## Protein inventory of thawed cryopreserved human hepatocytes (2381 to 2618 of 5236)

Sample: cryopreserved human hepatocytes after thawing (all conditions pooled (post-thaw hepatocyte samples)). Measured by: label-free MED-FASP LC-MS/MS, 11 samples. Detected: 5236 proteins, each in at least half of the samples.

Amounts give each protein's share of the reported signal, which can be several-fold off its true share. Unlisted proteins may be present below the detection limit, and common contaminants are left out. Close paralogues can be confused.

Rank,Gene name,Accession,Description,Amount (ppm)
2381,CHTOP,Q9Y3Y2,Chromatin target of PRMT1 protein,25
2382,GLYR1,Q49A26,Cytokine-like nuclear factor N-PAC,25
2383,EPPK1,P58107,Epiplakin,25
2384,ITGAV,P06756,Integrin alpha-V,25
2385,PPIL1,Q9Y3C6,Peptidyl-prolyl cis-trans isomerase-like 1,25
2386,ORMDL1,Q9P0S3,ORM1-like protein 1,25
2387,TOMM20,Q15388,Mitochondrial import receptor subunit TOM20 homolog,25
2388,GNS,P15586,N-acetylglucosamine-6-sulfatase,25
2389,GPR89A/GPR89B,B7ZAQ6,Golgi pH regulator A,25
2390,MRPS2,Q9Y399,Small ribosomal subunit protein uS2m,25
2391,UBE2D3/UBE2D2,P61077,Ubiquitin-conjugating enzyme E2 D3,24
2392,RBM8A,Q9Y5S9,RNA-binding protein 8A,24
2393,RNPS1,Q15287,RNA-binding protein with serine-rich domain 1,24
2394,RAB5IF,Q9BUV8,GEL complex subunit OPTI,24
2395,GOLGA5,Q8TBA6,Golgin subfamily A member 5,24
2396,CPSF2,Q9P2I0,Cleavage and polyadenylation specificity factor subunit 2,24
2397,MCTS1,Q9ULC4,Malignant T-cell-amplified sequence 1,24
2398,MRE11,P49959,Double-strand break repair protein MRE11,24
2399,SMIM20,Q8N5G0,Small integral membrane protein 20,24
2400,LAMTOR4,Q0VGL1,Ragulator complex protein LAMTOR4,24
2401,MIOS,Q9NXC5,GATOR2 complex protein MIOS,24
2402,CACYBP,Q9HB71,Calcyclin-binding protein,24
2403,ADAM10,O14672,Disintegrin and metalloproteinase domain-containing protein 10,24
2404,CSTF2,P33240,Cleavage stimulation factor subunit 2,24
2405,TIMM21,Q9BVV7,Mitochondrial import inner membrane translocase subunit Tim21,24
2406,TMEM208,Q9BTX3,Transmembrane protein 208,24
2407,PHLDB2,Q86SQ0,Pleckstrin homology-like domain family B member 2,24
2408,POLR2B,P30876,DNA-directed RNA polymerase II subunit RPB2,24
2409,VAMP7,P51809,Vesicle-associated membrane protein 7,24
2410,CD276,Q5ZPR3,CD276 antigen,24
2411,RAD23A,P54725,UV excision repair protein RAD23 homolog A,24
2412,GNG7,O60262,Guanine nucleotide-binding protein G(I)/G(S)/G(O) subunit gamma-7,24
2413,LAMA5,O15230,Laminin subunit alpha-5,24
2414,PHYHD1,Q5SRE7,Phytanoyl-CoA dioxygenase domain-containing protein 1,24
2415,SMIM12,Q96EX1,Small integral membrane protein 12,24
2416,EIF4E,P06730,Eukaryotic translation initiation factor 4E,24
2417,IGKC,P01834,Immunoglobulin kappa constant,24
2418,SMU1,Q2TAY7,WD40 repeat-containing protein SMU1,24
2419,ATL2,Q8NHH9,Atlastin-2,24
2420,UCHL3,P15374,Ubiquitin carboxyl-terminal hydrolase isozyme L3,24
2421,AIMP2,Q13155,Aminoacyl tRNA synthase complex-interacting multifunctional protein 2,24
2422,LMAN2L,Q9H0V9,VIP36-like protein,24
2423,GLG1,Q92896,Golgi apparatus protein 1,24
2424,FAM98A,Q8NCA5,Protein FAM98A,24
2425,SYNE3,Q6ZMZ3,Nesprin-3,24
2426,SMAP,O00193,Small acidic protein,24
2427,SRD5A1,P18405,3-oxo-5-alpha-steroid 4-dehydrogenase 1,24
2428,ANKFY1,Q9P2R3,Rabankyrin-5,24
2429,EDC4,Q6P2E9,Enhancer of mRNA-decapping protein 4,24
2430,SF3B4,Q15427,Splicing factor 3B subunit 4,24
2431,BTF3L4,Q96K17,Transcription factor BTF3 homolog 4,24
2432,ESRP2,Q9H6T0,Epithelial splicing regulatory protein 2,24
2433,KLC4,Q9NSK0,Kinesin light chain 4,24
2434,CSRP1,P21291,Cysteine and glycine-rich protein 1,23
2435,PEX12,O00623,Peroxisome assembly protein 12,23
2436,FAM3C,Q92520,Protein FAM3C,23
2437,CCDC71L,Q8N9Z2,Coiled-coil domain-containing protein 71L,23
2438,CIAO1,O76071,Probable cytosolic iron-sulfur protein assembly protein CIAO1,23
2439,WDR59,Q6PJI9,GATOR2 complex protein WDR59,23
2440,PML,P29590,Protein PML,23
2441,RAB5B,P61020,Ras-related protein Rab-5B,23
2442,PTGR2,Q8N8N7,Prostaglandin reductase 2,23
2443,SUPT6H,Q7KZ85,Transcription elongation factor SPT6,23
2444,COBL,O75128,Protein cordon-bleu,23
2445,SMARCA2,P51531,SWI/SNF-related matrix-associated actin-dependent regulator of chromatin subfamily A member 2,23
2446,HARS2,P49590,"Histidine--tRNA ligase, mitochondrial",23
2447,RAB5A,P20339,Ras-related protein Rab-5A,23
2448,PCTP,Q9UKL6,Phosphatidylcholine transfer protein,23
2449,NQO2,P16083,Ribosyldihydronicotinamide dehydrogenase [quinone],23
2450,DSTN,P60981,Destrin,23
2451,CBX3,Q13185,Chromobox protein homolog 3,23
2452,BAG6,P46379,Large proline-rich protein BAG6,23
2453,DUSP23,Q9BVJ7,Dual specificity protein phosphatase 23,23
2454,NDUFAF6,Q330K2,"NADH dehydrogenase (ubiquinone) complex I, assembly factor 6",23
2455,UBXN6,Q9BZV1,UBX domain-containing protein 6,23
2456,MRPS30,Q9NP92,Large ribosomal subunit protein mL65,23
2457,SAFB2,Q14151,Scaffold attachment factor B2,23
2458,PRPF31,Q8WWY3,U4/U6 small nuclear ribonucleoprotein Prp31,23
2459,CUL1,Q13616,Cullin-1,23
2460,MPI,P34949,Mannose-6-phosphate isomerase,23
2461,MRPL13,Q9BYD1,Large ribosomal subunit protein uL13m,23
2462,DDX54,Q8TDD1,ATP-dependent RNA helicase DDX54,23
2463,TMEM177,Q53S58,Transmembrane protein 177,23
2464,CCDC124,Q96CT7,Coiled-coil domain-containing protein 124,23
2465,AMPD2,Q01433,AMP deaminase 2,23
2466,GAR1,Q9NY12,H/ACA ribonucleoprotein complex subunit 1,23
2467,MAPK1,P28482,Mitogen-activated protein kinase 1,23
2468,TBC1D17,Q9HA65,TBC1 domain family member 17,23
2469,MBNL1,Q9NR56,Muscleblind-like protein 1,23
2470,AHSG,P02765,Alpha-2-HS-glycoprotein,23
2471,TLR3,O15455,Toll-like receptor 3,23
2472,MTUS1,Q9ULD2,Microtubule-associated tumor suppressor 1,23
2473,TMEM176B,Q3YBM2,Transmembrane protein 176B,23
2474,SEC13,P55735,Protein SEC13 homolog,23
2475,PARL,Q9H300,"Presenilin-associated rhomboid-like protein, mitochondrial",23
2476,ENDOG,Q14249,"Endonuclease G, mitochondrial",23
2477,SLC27A1,Q6PCB7,Long-chain fatty acid transport protein 1,23
2478,SCPEP1,Q9HB40,Retinoid-inducible serine carboxypeptidase,22
2479,MRPS10,P82664,Small ribosomal subunit protein uS10m,22
2480,TBC1D10A,Q9BXI6,TBC1 domain family member 10A,22
2481,FUS,P35637,RNA-binding protein FUS,22
2482,WDR48,Q8TAF3,WD repeat-containing protein 48,22
2483,CDK5RAP2,Q96SN8,CDK5 regulatory subunit-associated protein 2,22
2484,GOLM2,Q6P4E1,Protein GOLM2,22
2485,CD47,Q08722,Leukocyte surface antigen CD47,22
2486,CHPT1,Q8WUD6,Cholinephosphotransferase 1,22
2487,TIMM10,P62072,Mitochondrial import inner membrane translocase subunit Tim10,22
2488,ATXN2L,Q8WWM7,Ataxin-2-like protein,22
2489,ACY3,Q96HD9,N-acyl-aromatic-L-amino acid amidohydrolase (carboxylate-forming),22
2490,PIGW,Q7Z7B1,Glucosaminyl-phosphatidylinositol-acyltransferase PIGW,22
2491,HSBP1,O75506,Heat shock factor-binding protein 1,22
2492,BPNT2,Q9NX62,"Golgi-resident adenosine 3',5'-bisphosphate 3'-phosphatase",22
2493,CUX1,Q13948,Protein CASP,22
2494,ETNPPL,Q8TBG4,Ethanolamine-phosphate phospho-lyase,22
2495,FAM107B,Q9H098,Protein FAM107B,22
2496,CSNK2B,P67870,Casein kinase II subunit beta,22
2497,FIP1L1,Q6UN15,Pre-mRNA 3'-end-processing factor FIP1,22
2498,CLPTM1L,Q96KA5,Lipid scramblase CLPTM1L,22
2499,ME2,P23368,"NAD-dependent malic enzyme, mitochondrial",22
2500,TNS2,Q63HR2,Tensin-2,22
2501,MAP2K3,P46734,Dual specificity mitogen-activated protein kinase kinase 3,22
2502,RBKS,Q9H477,Ribokinase,22
2503,ANO1,Q5XXA6,Anoctamin-1,22
2504,UBE2I,P63279,SUMO-conjugating enzyme UBC9,22
2505,GFM2,Q969S9,"Ribosome-releasing factor 2, mitochondrial",22
2506,PLS1,Q14651,Plastin-1,22
2507,ARHGEF7,Q14155,Rho guanine nucleotide exchange factor 7,22
2508,ELOA,Q14241,Elongin-A,22
2509,PPP4R3A,Q6IN85,Serine/threonine-protein phosphatase 4 regulatory subunit 3A,22
2510,LDHB,P07195,L-lactate dehydrogenase B chain,22
2511,EML2,O95834,Echinoderm microtubule-associated protein-like 2,22
2512,GNAO1,P09471,Guanine nucleotide-binding protein G(o) subunit alpha,22
2513,MRPL2,Q5T653,Large ribosomal subunit protein uL2m,22
2514,RBM28,Q9NW13,RNA-binding protein 28,22
2515,NT5DC3,Q86UY8,5'-nucleotidase domain-containing protein 3,22
2516,SYNPO,Q8N3V7,Synaptopodin,22
2517,VAMP3,Q15836,Vesicle-associated membrane protein 3,21
2518,MX1,P20591,Interferon-induced GTP-binding protein Mx1,21
2519,RO60,P10155,RNA-binding protein RO60,21
2520,RPRD1B,Q9NQG5,Regulation of nuclear pre-mRNA domain-containing protein 1B,21
2521,NIFK,Q9BYG3,MKI67 FHA domain-interacting nucleolar phosphoprotein,21
2522,DUT,P33316,"Deoxyuridine 5'-triphosphate nucleotidohydrolase, mitochondrial",21
2523,BAX,Q07812,Apoptosis regulator BAX,21
2524,CUL4A,Q13619,Cullin-4A,21
2525,PES1,O00541,Pescadillo homolog,21
2526,HMGA1,P17096,High mobility group protein HMG-I/HMG-Y,21
2527,SRSF10,O75494,Serine/arginine-rich splicing factor 10,21
2528,OTUB1,Q96FW1,Ubiquitin thioesterase OTUB1,21
2529,GBF1,Q92538,Golgi-specific brefeldin A-resistance guanine nucleotide exchange factor 1,21
2530,RAB35,Q15286,Ras-related protein Rab-35,21
2531,MRPL16,Q9NX20,Large ribosomal subunit protein uL16m,21
2532,COPS3,Q9UNS2,COP9 signalosome complex subunit 3,21
2533,ZW10,O43264,Centromere/kinetochore protein zw10 homolog,21
2534,RANBP1,P43487,Ran-specific GTPase-activating protein,21
2535,GNAS,P63092,Guanine nucleotide-binding protein G(s) subunit alpha isoforms short,21
2536,RIOX2,Q8IUF8,Ribosomal oxygenase 2,21
2537,H1-1,Q02539,Histone H1.1,21
2538,AQR,O60306,RNA helicase aquarius,21
2539,HEATR1,Q9H583,HEAT repeat-containing protein 1,21
2540,OMA1,Q96E52,"Metalloendopeptidase OMA1, mitochondrial",21
2541,POLDIP3,Q9BY77,Polymerase delta-interacting protein 3,21
2542,YES1,P07947,Tyrosine-protein kinase Yes,21
2543,SUMO1,P63165,Small ubiquitin-related modifier 1,21
2544,CBX5,P45973,Chromobox protein homolog 5,21
2545,AGFG1,P52594,Arf-GAP domain and FG repeat-containing protein 1,21
2546,IK,Q13123,Protein Red,21
2547,ALG9,Q9H6U8,"Alpha-1,2-mannosyltransferase ALG9",21
2548,AHCYL1,O43865,S-adenosylhomocysteine hydrolase-like protein 1,21
2549,MTM1,Q13496,Myotubularin,21
2550,FYCO1,Q9BQS8,FYVE and coiled-coil domain-containing protein 1,21
2551,PYCR3,Q53H96,Pyrroline-5-carboxylate reductase 3,21
2552,MRPL21,Q7Z2W9,Large ribosomal subunit protein bL21m,21
2553,TAPBPL,Q9BX59,Tapasin-related protein,21
2554,ATP6V0C,P27449,V-type proton ATPase 16 kDa proteolipid subunit c,21
2555,EBNA1BP2,Q99848,Probable rRNA-processing protein EBP2,21
2556,HTATSF1,O43719,17S U2 SnRNP complex component HTATSF1,21
2557,CDK11B,P21127,Cyclin-dependent kinase 11B,21
2558,DDAH2,O95865,Putative hydrolase DDAH2,21
2559,SAMHD1,Q9Y3Z3,Deoxynucleoside triphosphate triphosphohydrolase SAMHD1,20
2560,SULT1B1,O43704,Sulfotransferase 1B1,20
2561,MRPS35,P82673,Small ribosomal subunit protein mS35,20
2562,MCU,Q8NE86,"Calcium uniporter protein, mitochondrial",20
2563,TAP2,Q03519,Antigen peptide transporter 2,20
2564,MRRF,Q96E11,"Ribosome-recycling factor, mitochondrial",20
2565,TIAL1,Q01085,Nucleolysin TIAR,20
2566,STX18,Q9P2W9,Syntaxin-18,20
2567,RARS2,Q5T160,"Probable arginine--tRNA ligase, mitochondrial",20
2568,PLAA,Q9Y263,Phospholipase A-2-activating protein,20
2569,EPDR1,Q9UM22,Mammalian ependymin-related protein 1,20
2570,SELENOT,P62341,Thioredoxin reductase-like selenoprotein T,20
2571,TK2,O00142,"Thymidine kinase 2, mitochondrial",20
2572,CHMP2A,O43633,Charged multivesicular body protein 2a,20
2573,ACP6,Q9NPH0,Lysophosphatidic acid phosphatase type 6,20
2574,PPT1,P50897,Palmitoyl-protein thioesterase 1,20
2575,ABCD1,P33897,ATP-binding cassette sub-family D member 1,20
2576,SRSF5,Q13243,Serine/arginine-rich splicing factor 5,20
2577,GMPS,P49915,GMP synthase [glutamine-hydrolyzing],20
2578,SNX27,Q96L92,Sorting nexin-27,20
2579,PEX13,Q92968,Peroxisomal membrane protein PEX13,20
2580,ABLIM3,O94929,Actin-binding LIM protein 3,20
2581,RHOB,P62745,Rho-related GTP-binding protein RhoB,20
2582,BAZ1B,Q9UIG0,Tyrosine-protein kinase BAZ1B,20
2583,DDX24,Q9GZR7,ATP-dependent RNA helicase DDX24,20
2584,PTPN6,P29350,Tyrosine-protein phosphatase non-receptor type 6,20
2585,DNAJB12,Q9NXW2,DnaJ homolog subfamily B member 12,20
2586,CIDEB,Q9UHD4,Lipid transferase CIDEB,20
2587,TOMM7,Q9P0U1,Mitochondrial import receptor subunit TOM7 homolog,20
2588,DAZAP1,Q96EP5,DAZ-associated protein 1,20
2589,ARPC5L,Q9BPX5,Actin-related protein 2/3 complex subunit 5-like protein,20
2590,CHMP6,Q96FZ7,Charged multivesicular body protein 6,20
2591,THUMPD1,Q9NXG2,THUMP domain-containing protein 1,20
2592,VPS26B,Q4G0F5,Vacuolar protein sorting-associated protein 26B,20
2593,GATB,O75879,"Glutamyl-tRNA(Gln) amidotransferase subunit B, mitochondrial",20
2594,ECSIT,Q9BQ95,"Evolutionarily conserved signaling intermediate in Toll pathway, mitochondrial",20
2595,NCBP1,Q09161,Nuclear cap-binding protein subunit 1,20
2596,SKIC8,Q9GZS3,Superkiller complex protein 8,20
2597,PPM1A,P35813,Protein phosphatase 1A,20
2598,MCUR1,Q96AQ8,Mitochondrial calcium uniporter regulator 1,20
2599,NAGK,Q9UJ70,N-acetyl-D-glucosamine kinase,20
2600,SF3B6,Q9Y3B4,Splicing factor 3B subunit 6,20
2601,HABP2,Q14520,Factor VII-activating protease,20
2602,H0YC42,H0YC42,Tumor protein D52,20
2603,MRPS18A,Q9NVS2,Large ribosomal subunit protein mL66,20
2604,C1RL,Q9NZP8,Complement C1r subcomponent-like protein,20
2605,COX7B,P24311,"Cytochrome c oxidase subunit 7B, mitochondrial",20
2606,ARHGEF40,Q8TER5,Rho guanine nucleotide exchange factor 40,20
2607,EMC3,Q9P0I2,ER membrane protein complex subunit 3,20
2608,PFDN6,O15212,Prefoldin subunit 6,20
2609,SYNPO2,Q9UMS6,Synaptopodin-2,20
2610,GSTM3,P21266,Glutathione S-transferase Mu 3,20
2611,UBXN1,Q04323,UBX domain-containing protein 1,20
2612,ZNF24,P17028,Zinc finger protein 24,19
2613,SLC35E1,Q96K37,Solute carrier family 35 member E1,19
2614,TBL3,Q12788,Transducin beta-like protein 3,19
2615,KPNA1,P52294,Importin subunit alpha-5,19
2616,AFMID,Q63HM1,Kynurenine formamidase,19
2617,DHX38,Q92620,Pre-mRNA-splicing factor ATP-dependent RNA helicase PRP16,19
2618,DNPH1,O43598,5-hydroxymethyl-dUMP N-hydrolase,19